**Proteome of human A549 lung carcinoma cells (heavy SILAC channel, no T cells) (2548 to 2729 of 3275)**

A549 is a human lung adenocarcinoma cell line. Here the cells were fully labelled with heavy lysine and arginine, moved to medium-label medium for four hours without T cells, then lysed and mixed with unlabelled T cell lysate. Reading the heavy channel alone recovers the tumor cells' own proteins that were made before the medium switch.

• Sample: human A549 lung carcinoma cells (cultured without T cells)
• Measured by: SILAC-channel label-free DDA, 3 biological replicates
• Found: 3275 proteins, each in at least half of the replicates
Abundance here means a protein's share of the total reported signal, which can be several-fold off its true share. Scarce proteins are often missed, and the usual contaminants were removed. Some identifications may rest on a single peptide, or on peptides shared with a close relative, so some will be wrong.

Serine/threonine-protein kinase TAO1 (TAOK1) [Q7L7X3]: 8 ppm; Small subunit processome component 20 homolog (UTP20) [O75691]: 8 ppm; Unconventional myosin-XVB (MYO15B) [Q96JP2]: 8 ppm, detected in 2 of 3; Pumilio homolog 1 (PUM1) [Q14671]: 8 ppm, detected in 2 of 3; RNA-binding protein PNO1 (PNO1) [Q9NRX1]: 8 ppm; Golgi SNAP receptor complex member 1 (GOSR1) [O95249]: 8 ppm, detected in 2 of 3; Thioredoxin domain-containing protein 9 (TXNDC9) [O14530]: 7.9 ppm; MICOS complex subunit MIC26 (APOO) [Q9BUR5]: 7.9 ppm, detected in 2 of 3; Probable aminopeptidase NPEPL1 (NPEPL1) [Q8NDH3]: 7.9 ppm; Nesprin-1 (SYNE1) [Q8NF91]: 7.9 ppm; Unconventional myosin-VI (MYO6) [Q9UM54]: 7.9 ppm, detected in 2 of 3; Delta(14)-sterol reductase LBR (LBR) [Q14739]: 7.9 ppm, detected in 2 of 3; Polyglutamine-binding protein 1 (PQBP1) [O60828]: 7.8 ppm; NADH dehydrogenase [ubiquinone] 1 alpha subcomplex subunit 11 (NDUFA11) [Q86Y39]: 7.8 ppm; Torsin-1A (TOR1A) [O14656]: 7.8 ppm; Charged multivesicular body protein 7 (CHMP7) [Q8WUX9]: 7.8 ppm; PDZ domain-containing protein 8 (PDZD8) [Q8NEN9]: 7.8 ppm; Small ribosomal subunit protein bS21m (MRPS21) [P82921]: 7.8 ppm; Protein disulfide isomerase CRELD1 (CRELD1) [Q96HD1]: 7.8 ppm; Epsin-2 (EPN2) [O95208]: 7.8 ppm, detected in 2 of 3; Golgi phosphoprotein 3 (GOLPH3) [Q9H4A6]: 7.7 ppm, detected in 2 of 3; Unconventional prefoldin RPB5 interactor 1 (URI1) [O94763]: 7.7 ppm; Transcription and mRNA export factor ENY2 (ENY2) [Q9NPA8]: 7.7 ppm; Alpha- and gamma-adaptin-binding protein p34 (AAGAB) [Q6PD74]: 7.7 ppm; Endoplasmic reticulum membrane protein complex subunit 7 (EMC7) [Q9NPA0]: 7.7 ppm, detected in 2 of 3; Cyclin-dependent kinase 5 (CDK5) [Q00535]: 7.7 ppm; Dolichyl-diphosphooligosaccharide--protein glycosyltransferase subunit TMEM258 (TMEM258) [P61165]: 7.7 ppm.
Porphobilinogen deaminase (HMBS) [P08397]: 7.7 ppm, detected in 2 of 3; Galactocerebrosidase (GALC) [P54803]: 7.7 ppm; Thymidine kinase, cytosolic (TK1) [P04183]: 7.6 ppm; Protein BRICK1 (BRK1) [Q8WUW1]: 7.6 ppm, detected in 2 of 3; Small ribosomal subunit protein mS40 (MRPS18B) [Q9Y676]: 7.6 ppm, detected in 2 of 3; Protein POF1B (POF1B) [Q8WVV4]: 7.6 ppm; Multifunctional procollagen lysine hydroxylase and glycosyltransferase LH3 (PLOD3) [O60568]: 7.6 ppm; Aspartyl aminopeptidase (DNPEP) [Q9ULA0]: 7.5 ppm, detected in 2 of 3; Cell death regulator Aven (AVEN) [Q9NQS1]: 7.5 ppm, detected in 2 of 3; Procollagen-lysine,2-oxoglutarate 5-dioxygenase 1 (PLOD1) [Q02809]: 7.5 ppm, detected in 2 of 3; Negative elongation factor E (NELFE) [P18615]: 7.5 ppm; E3 ubiquitin-protein ligase RNF126 (RNF126) [Q9BV68]: 7.4 ppm; Arylsulfatase A (ARSA) [P15289]: 7.4 ppm; ATP-dependent DNA/RNA helicase DHX36 (DHX36) [Q9H2U1]: 7.4 ppm; NADH-ubiquinone oxidoreductase chain 2 (MT-ND2) [P03891]: 7.4 ppm; Serine/threonine-protein kinase Nek9 (NEK9) [Q8TD19]: 7.4 ppm; DNA ligase 1 (LIG1) [P18858]: 7.4 ppm; SUZ RNA-binding domain-containing (SZRD1) [Q7Z422]: 7.4 ppm, detected in 2 of 3; U5 small nuclear ribonucleoprotein 40 kDa protein (SNRNP40) [Q96DI7]: 7.4 ppm, detected in 2 of 3; NAD kinase 2, mitochondrial (NADK2) [Q4G0N4]: 7.3 ppm; Fragile X messenger ribonucleoprotein 1 (FMR1) [Q06787]: 7.3 ppm; E3 ubiquitin-protein ligase NEDD4 (NEDD4) [P46934]: 7.3 ppm; Rho-related BTB domain-containing protein 3 (RHOBTB3) [O94955]: 7.3 ppm; Copper chaperone for superoxide dismutase (CCS) [O14618]: 7.3 ppm, detected in 2 of 3; SCY1-like protein 2 (SCYL2) [Q6P3W7]: 7.3 ppm; Myelin protein zero-like protein 1 (MPZL1) [O95297]: 7.3 ppm, detected in 2 of 3; Dual E2 ubiquitin-conjugating enzyme/E3 ubiquitin-protein ligase BIRC6 (BIRC6) [Q9NR09]: 7.3 ppm.
Synaptosomal-associated protein 25 (SNAP25) [P60880]: 7.3 ppm; NACHT, LRR and PYD domains-containing protein 2 (NLRP2) [Q9NX02]: 7.3 ppm; Structural maintenance of chromosomes protein 2 (SMC2) [O95347]: 7.2 ppm, detected in 2 of 3; Syntenin-1 (SDCBP) [O00560]: 7.2 ppm; Deaminated glutathione amidase (NIT1) [Q86X76]: 7.2 ppm; Adhesion G protein-coupled receptor E5 (ADGRE5) [P48960]: 7.2 ppm; Acireductone dioxygenase (ADI1) [Q9BV57]: 7.2 ppm; Beta-centractin (ACTR1B) [P42025]: 7.2 ppm; Transcription initiation factor TFIID subunit 10 (TAF10) [Q12962]: 7.1 ppm; Tetratricopeptide repeat protein 19, mitochondrial (TTC19) [Q6DKK2]: 7.1 ppm; Protein PALS2 (PALS2) [Q9NZW5]: 7.1 ppm; Regulation of nuclear pre-mRNA domain-containing protein 2 (RPRD2) [Q5VT52]: 7.1 ppm; N-terminal Xaa-Pro-Lys N-methyltransferase 1 (NTMT1) [Q9BV86]: 7.1 ppm; 60S ribosome subunit biogenesis protein NIP7 homolog (NIP7) [Q9Y221]: 7.1 ppm; mRNA cap guanine-N(7) methyltransferase (RNMT) [O43148]: 7.1 ppm; Condensin complex subunit 2 (NCAPH) [Q15003]: 7.1 ppm, detected in 2 of 3; CCR4-NOT transcription complex subunit 9 (CNOT9) [Q92600]: 7.1 ppm; Protein transport protein Sec61 subunit gamma (SEC61G) [P60059]: 7.1 ppm; Dehydrogenase/reductase SDR family member 1 (DHRS1) [Q96LJ7]: 7.1 ppm; Dynactin subunit 6 (DCTN6) [O00399]: 7 ppm, detected in 2 of 3; Dimethyladenosine transferase (DIMT1) [Q9UNQ2]: 7 ppm; Zinc finger CCCH domain-containing protein 14 (ZC3H14) [Q6PJT7]: 7 ppm; Mitochondrial inner membrane protein OXA1L (OXA1L) [Q15070]: 7 ppm, detected in 2 of 3; Nibrin (NBN) [O60934]: 7 ppm; Importin-9 (IPO9) [Q96P70]: 7 ppm, detected in 2 of 3; EKC/KEOPS complex subunit LAGE3 (LAGE3) [Q14657]: 7 ppm, detected in 2 of 3; Centromere/kinetochore protein zw10 homolog (ZW10) [O43264]: 6.9 ppm.
Telomeric repeat-binding factor 2-interacting protein 1 (TERF2IP) [Q9NYB0]: 6.9 ppm, detected in 2 of 3; Protein IWS1 homolog (IWS1) [Q96ST2]: 6.9 ppm, detected in 2 of 3; Mannose-1-phosphate guanylyltransferase catalytic subunit beta (GMPPB) [Q9Y5P6]: 6.9 ppm; Pleiotropic regulator 1 (PLRG1) [O43660]: 6.9 ppm; Protein Hook homolog 3 (HOOK3) [Q86VS8]: 6.9 ppm; Gamma-soluble NSF attachment protein (NAPG) [Q99747]: 6.8 ppm; Syntaxin-5 (STX5) [Q13190]: 6.8 ppm, detected in 2 of 3; Exocyst complex component 7 (EXOC7) [Q9UPT5]: 6.8 ppm; Uridine-cytidine kinase 2 (UCK2) [Q9BZX2]: 6.8 ppm, detected in 2 of 3; Paired amphipathic helix protein Sin3a (SIN3A) [Q96ST3]: 6.8 ppm, detected in 2 of 3; Cleavage and polyadenylation specificity factor subunit 2 (CPSF2) [Q9P2I0]: 6.8 ppm; AP-3 complex subunit delta-1 (AP3D1) [O14617]: 6.8 ppm; Translation initiation factor IF-2, mitochondrial (MTIF2) [P46199]: 6.7 ppm; Protein PIGBOS1 (PIGBOS1) [A0A0B4J2F0]: 6.7 ppm, detected in 2 of 3; Maleylacetoacetate isomerase (GSTZ1) [O43708]: 6.7 ppm; RNA-binding motif, single-stranded-interacting protein 1 (RBMS1) [P29558]: 6.7 ppm; WAS/WASL-interacting protein family member 2 (WIPF2) [Q8TF74]: 6.7 ppm, detected in 2 of 3; Non-structural maintenance of chromosomes element 3 homolog (NSMCE3) [Q96MG7]: 6.7 ppm, detected in 2 of 3; Small ribosomal subunit protein uS2m (MRPS2) [Q9Y399]: 6.7 ppm; Microtubule-associated protein RP/EB family member 2 (MAPRE2) [Q15555]: 6.7 ppm, detected in 2 of 3; WD repeat-containing protein 11 (WDR11) [Q9BZH6]: 6.7 ppm; Fibronectin (FN1) [P02751]: 6.7 ppm, detected in 2 of 3; Ras suppressor protein 1 (RSU1) [Q15404]: 6.7 ppm, detected in 2 of 3; G patch domain-containing protein 8 (GPATCH8) [Q9UKJ3]: 6.6 ppm, detected in 2 of 3; Splicing regulatory glutamine/lysine-rich protein 1 (SREK1) [Q8WXA9]: 6.6 ppm, detected in 2 of 3; Transcriptional repressor p66-beta (GATAD2B) [Q8WXI9]: 6.6 ppm; Ubiquitin carboxyl-terminal hydrolase 47 (USP47) [Q96K76]: 6.6 ppm.
Signal-induced proliferation-associated 1-like protein 3 (SIPA1L3) [O60292]: 6.6 ppm, detected in 2 of 3; ATP-dependent RNA helicase DDX19B (DDX19B) [Q9UMR2]: 6.6 ppm, detected in 2 of 3; SWI/SNF-related matrix-associated actin-dependent regulator of chromatin subfamily A member 2 (SMARCA2) [P51531]: 6.6 ppm; WD repeat-containing protein 3 (WDR3) [Q9UNX4]: 6.6 ppm; Myeloid-associated differentiation marker (MYADM) [Q96S97]: 6.6 ppm; Ephrin type-B receptor 2 (EPHB2) [P29323]: 6.6 ppm; Kinesin light chain 4 (KLC4) [Q9NSK0]: 6.6 ppm; Armadillo repeat-containing X-linked protein 3 (ARMCX3) [Q9UH62]: 6.6 ppm; Cilia- and flagella-associated protein 20 (CFAP20) [Q9Y6A4]: 6.5 ppm; ADP/ATP translocase 1 (SLC25A4) [P12235]: 6.5 ppm; Cytidine deaminase (CDA) [P32320]: 6.5 ppm; Cyclin-dependent kinase 13 (CDK13) [Q14004]: 6.5 ppm; DNA-directed RNA polymerase I subunit RPA34 (POLR1G) [O15446]: 6.5 ppm; Epidermal growth factor receptor substrate 15 (EPS15) [P42566]: 6.5 ppm; Peptidyl-prolyl cis-trans isomerase C (PPIC) [P45877]: 6.5 ppm; Protein MEMO1 (MEMO1) [Q9Y316]: 6.5 ppm, detected in 2 of 3; Probable E3 ubiquitin-protein ligase HECTD4 (HECTD4) [Q9Y4D8]: 6.5 ppm; Serine/threonine-protein phosphatase 4 catalytic subunit (PPP4C) [P60510]: 6.5 ppm; Pre-mRNA-splicing factor SYF1 (XAB2) [Q9HCS7]: 6.4 ppm, detected in 2 of 3; Glycogen synthase kinase-3 alpha (GSK3A) [P49840]: 6.4 ppm; Medium-chain acyl-CoA ligase ACSF2, mitochondrial (ACSF2) [Q96CM8]: 6.4 ppm; Protein HGH1 homolog (HGH1) [Q9BTY7]: 6.4 ppm; 5'-AMP-activated protein kinase catalytic subunit alpha-1 (PRKAA1) [Q13131]: 6.4 ppm; Triple functional domain protein (TRIO) [O75962]: 6.4 ppm, detected in 2 of 3; CLIP-associating protein 1 (CLASP1) [Q7Z460]: 6.4 ppm; Transmembrane emp24 domain-containing protein 5 (TMED5) [Q9Y3A6]: 6.4 ppm, detected in 2 of 3; ADP-ribosylation factor GTPase-activating protein 2 (ARFGAP2) [Q8N6H7]: 6.3 ppm, detected in 2 of 3.
Cullin-2 (CUL2) [Q13617]: 6.3 ppm; RNA 3'-terminal phosphate cyclase (RTCA) [O00442]: 6.3 ppm, detected in 2 of 3; Succinate dehydrogenase cytochrome b560 subunit, mitochondrial (SDHC) [Q99643]: 6.3 ppm; Disks large-associated protein 4 (DLGAP4) [Q9Y2H0]: 6.3 ppm; Microfibrillar-associated protein 1 (MFAP1) [P55081]: 6.3 ppm; Poly(A) polymerase alpha (PAPOLA) [P51003]: 6.3 ppm; Replication factor C subunit 5 (RFC5) [P40937]: 6.2 ppm, detected in 2 of 3; RNA guanine-N7 methyltransferase activating subunit (RAMAC) [Q9BTL3]: 6.2 ppm; Rho GTPase-activating protein 18 (ARHGAP18) [Q8N392]: 6.2 ppm, detected in 2 of 3; Serine/threonine-protein kinase PAK 4 (PAK4) [O96013]: 6.2 ppm, detected in 2 of 3; Regulator of microtubule dynamics protein 3 (RMDN3) [Q96TC7]: 6.2 ppm; SWI/SNF-related matrix-associated actin-dependent regulator of chromatin subfamily A member 1 (SMARCA1) [P28370]: 6.2 ppm, detected in 2 of 3; WASH complex subunit 5 (WASHC5) [Q12768]: 6.2 ppm; Protein PAXX (PAXX) [Q9BUH6]: 6.2 ppm, detected in 2 of 3; Derlin-1 (DERL1) [Q9BUN8]: 6.2 ppm, detected in 2 of 3; Zinc finger protein 787 (ZNF787) [Q6DD87]: 6.2 ppm; All-trans-retinol 13,14-reductase (RETSAT) [Q6NUM9]: 6.2 ppm, detected in 2 of 3; Beta-enolase (ENO3) [P13929]: 6.2 ppm, detected in 2 of 3; Protein YIPF3 (YIPF3) [Q9GZM5]: 6.2 ppm; F-actin-uncapping protein LRRC16A (CARMIL1) [Q5VZK9]: 6.2 ppm, detected in 2 of 3; Prolyl 4-hydroxylase subunit alpha-2 (P4HA2) [O15460]: 6.1 ppm, detected in 2 of 3; Integrator complex subunit 5 (INTS5) [Q6P9B9]: 6.1 ppm, detected in 2 of 3; Protein O-GlcNAcase (OGA) [O60502]: 6.1 ppm; Striatin (STRN) [O43815]: 6.1 ppm; Serine/threonine-protein phosphatase 2A activator (PTPA) [Q15257]: 6.1 ppm; Replication factor C subunit 3 (RFC3) [P40938]: 6.1 ppm; Protein phosphatase 1B (PPM1B) [O75688]: 6.1 ppm.
Protein FAM177A1 (FAM177A1) [Q8N128]: 6.1 ppm; Alpha-L-iduronidase (IDUA) [P35475]: 6 ppm, detected in 2 of 3; Cyclin-T1 (CCNT1) [O60563]: 6 ppm, detected in 2 of 3; Serine/threonine-protein kinase 4 (STK4) [Q13043]: 6 ppm; Transmembrane protein 87B (TMEM87B) [Q96K49]: 6 ppm, detected in 2 of 3; Coiled-coil domain-containing protein 9 (CCDC9) [Q9Y3X0]: 6 ppm, detected in 2 of 3; Cytosolic iron-sulfur assembly component 2A (CIAO2A) [Q9H5X1]: 5.9 ppm; Endoplasmic reticulum-Golgi intermediate compartment protein 2 (ERGIC2) [Q96RQ1]: 5.9 ppm, detected in 2 of 3; MYND-type zinc finger-containing chromatin reader ZMYND8 (ZMYND8) [Q9ULU4]: 5.9 ppm; Protein LSM12 (LSM12) [Q3MHD2]: 5.9 ppm; Ribonucleoside-diphosphate reductase subunit M2 (RRM2) [P31350]: 5.9 ppm; Interferon regulatory factor 2-binding protein 1 (IRF2BP1) [Q8IU81]: 5.9 ppm, detected in 2 of 3; Anoctamin-6 (ANO6) [Q4KMQ2]: 5.9 ppm, detected in 2 of 3; Uroporphyrinogen decarboxylase (UROD) [P06132]: 5.9 ppm, detected in 2 of 3; ARF GTPase-activating protein GIT1 (GIT1) [Q9Y2X7]: 5.9 ppm; Membrane cofactor protein (CD46) [P15529]: 5.9 ppm, detected in 2 of 3; Lysosomal alpha-mannosidase (MAN2B1) [O00754]: 5.9 ppm, detected in 2 of 3; Disintegrin and metalloproteinase domain-containing protein 9 (ADAM9) [Q13443]: 5.8 ppm; Patatin-like phospholipase domain-containing protein 6 (PNPLA6) [Q8IY17]: 5.8 ppm; THO complex subunit 1 (THOC1) [Q96FV9]: 5.8 ppm.